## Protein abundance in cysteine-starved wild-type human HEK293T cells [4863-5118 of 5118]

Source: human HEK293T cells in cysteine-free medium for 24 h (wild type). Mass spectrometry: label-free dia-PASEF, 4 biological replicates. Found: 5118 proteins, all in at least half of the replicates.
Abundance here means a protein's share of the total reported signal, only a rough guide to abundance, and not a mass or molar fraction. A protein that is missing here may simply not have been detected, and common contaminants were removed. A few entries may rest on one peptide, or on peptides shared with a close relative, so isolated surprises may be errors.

- TMCO1 (Calcium load-activated calcium channel) | 5 ppm
- VIRMA (Protein virilizer homolog) | 5 ppm
- HTRA4 (Serine protease HTRA4) | 5 ppm
- PLCB3 (1-phosphatidylinositol 4,5-bisphosphate phosphodiesterase beta-3) | 5 ppm
- PKN1 (Serine/threonine-protein kinase N1) | 5 ppm
- PALM3 (Paralemmin-3) | 5 ppm
- GSK3B (Glycogen synthase kinase-3 beta) | 5 ppm
- CACTIN (Splicing factor Cactin) | 4.9 ppm
- C8orf82 (UPF0598 protein C8orf82) | 4.9 ppm
- NT5C3A (Cytosolic 5'-nucleotidase 3A) | 4.9 ppm
- ABT1 (Activator of basal transcription 1) | 4.9 ppm
- STX19 (Syntaxin-19) | 4.9 ppm
- PEAK1 (Inactive tyrosine-protein kinase PEAK1) | 4.9 ppm
- PTGR3 (Prostaglandin reductase 3) | 4.9 ppm
- CYB5R4 (Cytochrome b5 reductase 4) | 4.9 ppm
- FECH (Ferrochelatase, mitochondrial) | 4.9 ppm
- CCDC8 (Coiled-coil domain-containing protein 8) | 4.8 ppm
- TSR3 (18S rRNA aminocarboxypropyltransferase) | 4.8 ppm
- RABGEF1 (Rab5 GDP/GTP exchange factor) | 4.8 ppm
- PODXL2 (Podocalyxin-like protein 2) | 4.8 ppm
- FAAP100 (Fanconi anemia core complex-associated protein 100) | 4.8 ppm
- PI4KA (Phosphatidylinositol 4-kinase alpha) | 4.8 ppm
- CNST (Consortin) | 4.8 ppm
- BTBD1/BTBD2 (BTB/POZ domain-containing protein 1) | 4.8 ppm
- MAPK8 (Mitogen-activated protein kinase 8) | 4.8 ppm
- PTP4A1 (Protein tyrosine phosphatase type IVA 1) | 4.8 ppm
- CRIP2 (Cysteine-rich protein 2) | 4.7 ppm
- CDIPT (CDP-diacylglycerol--inositol 3-phosphatidyltransferase) | 4.7 ppm
- C22orf39 (Synaptic plasticity regulator PANTS) | 4.7 ppm
- VPS37A (Vacuolar protein sorting-associated protein 37A) | 4.7 ppm
- PPDPF (Pancreatic progenitor cell differentiation and proliferation factor) | 4.7 ppm
- RHOG (Rho-related GTP-binding protein RhoG) | 4.7 ppm
- ARHGEF18 (Rho guanine nucleotide exchange factor 18) | 4.7 ppm
- ZNHIT6 (Box C/D snoRNA protein 1) | 4.6 ppm
- HECTD3 (E3 ubiquitin-protein ligase HECTD3) | 4.6 ppm
- GATA3 (Trans-acting T-cell-specific transcription factor GATA-3) | 4.6 ppm
- BCR (Breakpoint cluster region protein) | 4.6 ppm
- EMC9 (ER membrane protein complex subunit 9) | 4.6 ppm
- GID4 (Glucose-induced degradation protein 4 homolog) | 4.6 ppm
- BPTF (Nucleosome-remodeling factor subunit BPTF) | 4.6 ppm
- TMX4 (Thioredoxin-related transmembrane protein 4) | 4.5 ppm
- PATZ1 (POZ-, AT hook-, and zinc finger-containing protein 1) | 4.5 ppm
- NCAPD3 (Condensin-2 complex subunit D3) | 4.5 ppm
- VPS53 (Vacuolar protein sorting-associated protein 53 homolog) | 4.5 ppm
- CXorf38 (Uncharacterized protein CXorf38) | 4.5 ppm
- SEC24A (Protein transport protein Sec24A) | 4.5 ppm
- PPP1R35 (Protein phosphatase 1 regulatory subunit 35) | 4.5 ppm
- REEP4 (Receptor expression-enhancing protein 4) | 4.5 ppm
- FHIT (Bis(5'-adenosyl)-triphosphatase) | 4.5 ppm
- GPS2 (G protein pathway suppressor 2) | 4.4 ppm
- NAAA (N-acylethanolamine-hydrolyzing acid amidase) | 4.4 ppm
- MAGI1 (Membrane-associated guanylate kinase, WW and PDZ domain-containing protein 1) | 4.4 ppm
- SAMD4B (Protein Smaug homolog 2) | 4.4 ppm
- UBXN2B (UBX domain-containing protein 2B) | 4.4 ppm
- PACC1 (Proton-activated chloride channel) | 4.4 ppm
- CDKN1A (Cyclin-dependent kinase inhibitor 1) | 4.4 ppm
- SLC6A9 (Sodium- and chloride-dependent glycine transporter 1) | 4.4 ppm
- EMSY (BRCA2-interacting transcriptional repressor EMSY) | 4.4 ppm
- TRIM47 (E3 ubiquitin-protein ligase TRIM47) | 4.3 ppm
- APOOL (MICOS complex subunit MIC27) | 4.3 ppm
- RBPJ (Recombining binding protein suppressor of hairless) | 4.3 ppm
- MYADM (Myeloid-associated differentiation marker) | 4.3 ppm
- RAD1 (Cell cycle checkpoint protein RAD1) | 4.2 ppm
- TRMT2A (tRNA (uracil-5-)-methyltransferase homolog A) | 4.2 ppm
- CEP63 (Centrosomal protein of 63 kDa) | 4.2 ppm
- UPRT (Uracil phosphoribosyltransferase homolog) | 4.2 ppm
- CEP44 (Centrosomal protein of 44 kDa) | 4.2 ppm
- CENPQ (Centromere protein Q) | 4.2 ppm
- ADPGK (ADP-dependent glucokinase) | 4.2 ppm
- OARD1 (ADP-ribose glycohydrolase OARD1) | 4.2 ppm
- ARAP1 (Arf-GAP with Rho-GAP domain, ANK repeat and PH domain-containing protein 1) | 4.2 ppm
- ZKSCAN8 (Zinc finger protein with KRAB and SCAN domains 8) | 4.2 ppm
- MAEA (E3 ubiquitin-protein transferase MAEA) | 4.1 ppm
- H6PD (GDH/6PGL endoplasmic bifunctional protein) | 4.1 ppm
- RASA1 (Ras GTPase-activating protein 1) | 4.1 ppm
- TRIM26 (Tripartite motif-containing protein 26) | 4.1 ppm
- SMAD1/SMAD5 (Mothers against decapentaplegic homolog 1) | 4.1 ppm
- APOBEC3C (DNA dC->dU-editing enzyme APOBEC-3C) | 4.1 ppm
- CASP8 (Caspase-8) | 4.1 ppm
- CENPP (Centromere protein P) | 4.1 ppm
- ABCD3 (ATP-binding cassette sub-family D member 3) | 4.1 ppm
- ABHD11 (sn-1-specific diacylglycerol lipase ABHD11) | 4.1 ppm
- PRKD2 (Serine/threonine-protein kinase D2) | 4.1 ppm
- ZC3H7B (Zinc finger CCCH domain-containing protein 7B) | 4 ppm
- PLAGL2 (Zinc finger protein PLAGL2) | 4 ppm
- APLF (Aprataxin and PNK-like factor) | 4 ppm
- SHARPIN (Sharpin) | 4 ppm
- LRCH3 (DISP complex protein LRCH3) | 4 ppm
- MAP3K21 (Mitogen-activated protein kinase kinase kinase 21) | 4 ppm
- NUP210 (Nuclear pore membrane glycoprotein 210) | 4 ppm
- KIFC1 (Kinesin-like protein KIFC1) | 4 ppm
- TERF2 (Telomeric repeat-binding factor 2) | 4 ppm
- ABR (Active breakpoint cluster region-related protein) | 3.9 ppm
- PREB (Guanine nucleotide-exchange factor SEC12) | 3.9 ppm
- CCNT2 (Cyclin-T2) | 3.9 ppm
- AFAP1 (Actin filament-associated protein 1) | 3.9 ppm
- SNIP1 (Smad nuclear-interacting protein 1) | 3.9 ppm
- TP53I3 (Quinone oxidoreductase PIG3) | 3.9 ppm
- DCAF11 (DDB1- and CUL4-associated factor 11) | 3.9 ppm
- IRAK1 (Interleukin-1 receptor-associated kinase 1) | 3.8 ppm
- HOXB6 (Homeobox protein Hox-B6) | 3.8 ppm
- PRADC1 (Protease-associated domain-containing protein 1) | 3.8 ppm
- ZNF608 (Zinc finger protein 608) | 3.8 ppm
- NOTCH3 (Neurogenic locus notch homolog protein 3) | 3.8 ppm
- BAZ2A (Bromodomain adjacent to zinc finger domain protein 2A) | 3.8 ppm
- SHC1 (SHC-transforming protein 1) | 3.8 ppm
- VPS39 (Vam6/Vps39-like protein) | 3.7 ppm
- MYC (Myc proto-oncogene protein) | 3.7 ppm
- TPRN (Taperin) | 3.7 ppm
- SDSL (Serine dehydratase-like) | 3.7 ppm
- CNOT6L (CCR4-NOT transcription complex subunit 6-like) | 3.7 ppm
- VCPIP1 (Deubiquitinating protein VCPIP1) | 3.7 ppm
- CLPTM1L (Lipid scramblase CLPTM1L) | 3.6 ppm
- CARNMT1 (Carnosine N-methyltransferase) | 3.6 ppm
- HERC2 (E3 ubiquitin-protein ligase HERC2) | 3.6 ppm
- KXD1 (KxDL motif-containing protein 1) | 3.6 ppm
- CEP192 (Centrosomal protein of 192 kDa) | 3.6 ppm
- ARFGEF2 (Brefeldin A-inhibited guanine nucleotide-exchange protein 2) | 3.6 ppm
- MAP1S (Microtubule-associated protein 1S) | 3.6 ppm
- RIOK3 (Serine/threonine-protein kinase RIO3) | 3.6 ppm
- PSEN2 (Presenilin-2) | 3.6 ppm
- PLEKHF1 (Pleckstrin homology domain-containing family F member 1) | 3.6 ppm
- TCP11L1 (T-complex protein 11-like protein 1) | 3.6 ppm
- ARHGEF11 (Rho guanine nucleotide exchange factor 11) | 3.6 ppm
- NDUFB6 (NADH dehydrogenase [ubiquinone] 1 beta subcomplex subunit 6) | 3.6 ppm
- SGO2 (Shugoshin 2) | 3.6 ppm
- R3HCC1 (R3H and coiled-coil domain-containing protein 1) | 3.6 ppm
- IGFBP4 (Insulin-like growth factor-binding protein 4) | 3.5 ppm
- ANXA3 (Annexin A3) | 3.5 ppm
- BLTP3A (Bridge-like lipid transfer protein family member 3A) | 3.5 ppm
- RB1CC1 (RB1-inducible coiled-coil protein 1) | 3.5 ppm
- ZZEF1 (Zinc finger ZZ-type and EF-hand domain-containing protein 1) | 3.5 ppm
- MRPL16 (Large ribosomal subunit protein uL16m) | 3.5 ppm
- BCAR1 (Breast cancer anti-estrogen resistance protein 1) | 3.4 ppm
- ASCC2 (Activating signal cointegrator 1 complex subunit 2) | 3.4 ppm
- E2F3 (Transcription factor E2F3) | 3.4 ppm
- FBRSL1 (Fibrosin-1-like protein) | 3.4 ppm
- POLR3E (DNA-directed RNA polymerase III subunit RPC5) | 3.4 ppm
- ATG5 (Autophagy protein 5) | 3.3 ppm
- WDR45B (WD repeat domain phosphoinositide-interacting protein 3) | 3.3 ppm
- FRA10AC1 (Protein FRA10AC1) | 3.2 ppm
- MAP3K20 (Mitogen-activated protein kinase kinase kinase 20) | 3.2 ppm
- PALMD (Palmdelphin) | 3.2 ppm
- RAP2A (Ras-related protein Rap-2a) | 3.1 ppm
- MGARP (Protein MGARP) | 3.1 ppm
- FAM234A (Protein FAM234A) | 3 ppm
- TM9SF1 (Transmembrane 9 superfamily member 1) | 3 ppm
- HOXC13 (Homeobox protein Hox-C13) | 3 ppm
- GEN1 (Flap endonuclease GEN homolog 1) | 3 ppm
- CTNNA2 (Catenin alpha-2) | 3 ppm
- SNX7 (Sorting nexin-7) | 2.9 ppm
- PIGS (GPI-anchor transamidase component PIGS) | 2.9 ppm
- ZNF652 (Zinc finger protein 652) | 2.9 ppm
- PROSER3 (Proline and serine-rich protein 3) | 2.9 ppm
- TUBGCP6 (Gamma-tubulin complex component 6) | 2.9 ppm
- MED6 (Mediator of RNA polymerase II transcription subunit 6) | 2.9 ppm
- SEPTIN3 (Neuronal-specific septin-3) | 2.9 ppm
- STEAP3 (Metalloreductase STEAP3) | 2.9 ppm
- USP17L12/USP17L22/USP17L19/… (Ubiquitin carboxyl-terminal hydrolase 17-like protein 12) | 2.9 ppm
- PXDN (Peroxidasin homolog) | 2.9 ppm
- VNN1 (Pantetheinase) | 2.8 ppm
- RHBDD2 (Rhomboid domain-containing protein 2) | 2.8 ppm
- KIAA2013 (Uncharacterized protein KIAA2013) | 2.8 ppm
- TNRC6C (Trinucleotide repeat-containing gene 6C protein) | 2.8 ppm
- ITPRID2 (Protein ITPRID2) | 2.8 ppm
- NCOR2 (Nuclear receptor corepressor 2) | 2.8 ppm
- RAD9A (Cell cycle checkpoint control protein RAD9A) | 2.8 ppm
- RMDN3 (Regulator of microtubule dynamics protein 3) | 2.7 ppm
- TGIF2 (Homeobox protein TGIF2) | 2.7 ppm
- SMG9 (Nonsense-mediated mRNA decay factor SMG9) | 2.7 ppm
- ANGEL2 (Protein angel homolog 2) | 2.7 ppm
- MED25 (Mediator of RNA polymerase II transcription subunit 25) | 2.7 ppm
- AMMECR1 (Nuclear protein AMMECR1) | 2.7 ppm
- CHRNA1 (Acetylcholine receptor subunit alpha) | 2.7 ppm
- CRMP1 (Dihydropyrimidinase-related protein 1) | 2.7 ppm
- FTCD (Formimidoyltransferase-cyclodeaminase) | 2.6 ppm
- NCAPG2 (Condensin-2 complex subunit G2) | 2.6 ppm
- ERF (ETS domain-containing transcription factor ERF) | 2.6 ppm
- TTI2 (TELO2-interacting protein 2) | 2.6 ppm
- TGS1 (Trimethylguanosine synthase) | 2.5 ppm
- AMZ2 (Archaemetzincin-2) | 2.5 ppm
- CDC42BPA (Serine/threonine-protein kinase MRCK alpha) | 2.5 ppm
- TCEAL9 (Transcription elongation factor A protein-like 9) | 2.5 ppm
- RFXANK (DNA-binding protein RFXANK) | 2.5 ppm
- DDHD2 (Triacylglycerol hydrolase DDHD2) | 2.4 ppm
- IFRD1 (Interferon-related developmental regulator 1) | 2.4 ppm
- VPS52 (Vacuolar protein sorting-associated protein 52 homolog) | 2.4 ppm
- NAV1 (Neuron navigator 1) | 2.4 ppm
- OGN (Mimecan) | 2.3 ppm
- PCCB (Propionyl-CoA carboxylase beta chain, mitochondrial) | 2.3 ppm
- UNCX (Homeobox protein unc-4 homolog) | 2.3 ppm
- PTPRF (Receptor-type tyrosine-protein phosphatase F) | 2.3 ppm
- ABCC4 (ATP-binding cassette sub-family C member 4) | 2.2 ppm
- FAM83H (Protein FAM83H) | 2.2 ppm
- PRUNE1 (Exopolyphosphatase PRUNE1) | 2.2 ppm
- RCOR2 (REST corepressor 2) | 2.2 ppm
- UAP1L1 (UDP-N-acetylhexosamine pyrophosphorylase-like protein 1) | 2.2 ppm
- ZMIZ2 (Zinc finger MIZ domain-containing protein 2) | 2.1 ppm
- SCYL3 (Protein-associating with the carboxyl-terminal domain of ezrin) | 2.1 ppm
- COL4A1 (Collagen alpha-1(IV) chain) | 2.1 ppm
- HABP2 (Factor VII-activating protease) | 2.1 ppm
- TOPORS (E3 ubiquitin-protein ligase Topors) | 2.1 ppm
- PON2 (Serum paraoxonase/arylesterase 2) | 2.1 ppm
- WASHC5 (WASH complex subunit 5) | 2 ppm
- HIP1R (Huntingtin-interacting protein 1-related protein) | 2 ppm
- MPC1 (Mitochondrial pyruvate carrier 1) | 2 ppm
- SASS6 (Spindle assembly abnormal protein 6 homolog) | 2 ppm
- ACTMAP (Actin maturation protease) | 2 ppm
- IQSEC1 (IQ motif and SEC7 domain-containing protein 1) | 2 ppm
- CAMSAP1 (Calmodulin-regulated spectrin-associated protein 1) | 2 ppm
- GATB (Glutamyl-tRNA(Gln) amidotransferase subunit B, mitochondrial) | 1.9 ppm
- HMGXB4 (HMG domain-containing protein 4) | 1.8 ppm
- POP4 (Ribonuclease P protein subunit p29) | 1.8 ppm
- HDAC3 (Histone deacetylase 3) | 1.8 ppm
- TTC28 (Tetratricopeptide repeat protein 28) | 1.8 ppm
- ALX4 (Homeobox protein aristaless-like 4) | 1.7 ppm
- NSD3 (Histone-lysine N-methyltransferase NSD3) | 1.7 ppm
- MARS2 (Methionine--tRNA ligase, mitochondrial) | 1.7 ppm
- MRPL28 (Large ribosomal subunit protein bL28m) | 1.7 ppm
- UBE2L6 (Ubiquitin/ISG15-conjugating enzyme E2 L6) | 1.7 ppm
- SLC38A9 (Neutral amino acid transporter 9) | 1.7 ppm
- UBE2H (Ubiquitin-conjugating enzyme E2 H) | 1.7 ppm
- ITM2B (Integral membrane protein 2B) | 1.7 ppm
- MRFAP1L2 (MORF4 family associated protein 1 like 2) | 1.7 ppm
- TBC1D22A (TBC1 domain family member 22A) | 1.7 ppm
- RGPD5 (RANBP2-like and GRIP domain-containing protein 5/6) | 1.6 ppm
- VPS16 (Vacuolar protein sorting-associated protein 16 homolog) | 1.6 ppm
- AKT2 (RAC-beta serine/threonine-protein kinase) | 1.5 ppm
- SMPD1 (Sphingomyelin phosphodiesterase) | 1.5 ppm
- THG1L (Probable tRNA(His) guanylyltransferase) | 1.5 ppm
- ZSCAN30 (Zinc finger and SCAN domain-containing protein 30) | 1.5 ppm
- SENP8 (Sentrin-specific protease 8) | 1.5 ppm
- TATDN3 (Deoxyribonuclease TATDN3) | 1.5 ppm
- ANTXR1 (Anthrax toxin receptor 1) | 1.5 ppm
- ATF6 (Cyclic AMP-dependent transcription factor ATF-6 alpha) | 1.5 ppm
- FAM117A (Protein FAM117A) | 1.4 ppm
- INTS5 (Integrator complex subunit 5) | 1.4 ppm
- VPS33A (Vacuolar protein sorting-associated protein 33A) | 1.4 ppm
- PIGT (GPI-anchor transamidase component PIGT) | 1.4 ppm
- TTC13 (Tetratricopeptide repeat protein 13) | 1.4 ppm
- CHD1 (Chromodomain-helicase-DNA-binding protein 1) | 1.4 ppm
- CEPT1 (Choline/ethanolaminephosphotransferase 1) | 1.3 ppm
- AP1G2 (AP-1 complex subunit gamma-like 2) | 1.3 ppm
- SECISBP2 (Selenocysteine insertion sequence-binding protein 2) | 1.3 ppm
- PCGF6 (Polycomb group RING finger protein 6) | 1.3 ppm
- SLF2 (SMC5-SMC6 complex localization factor protein 2) | 1.3 ppm
- RNF13 (E3 ubiquitin-protein ligase RNF13) | 1.2 ppm
- RPUSD2 (Pseudouridylate synthase RPUSD2) | 1.2 ppm
- CAVIN1 (Caveolae-associated protein 1) | 1.1 ppm
- TBCEL (Tubulin-specific chaperone cofactor E-like protein) | 0.96 ppm
- URB2 (Unhealthy ribosome biogenesis protein 2 homolog) | 0.95 ppm
- UTP14C (U3 small nucleolar RNA-associated protein 14 homolog C) | 0.94 ppm
- E2F6 (Transcription factor E2F6) | 0.94 ppm
- NNT (NAD(P) transhydrogenase, mitochondrial) | 0.9 ppm
- KCTD20 (BTB/POZ domain-containing protein KCTD20) | 0.8 ppm
- PNKP (Bifunctional polynucleotide phosphatase/kinase) | 0.7 ppm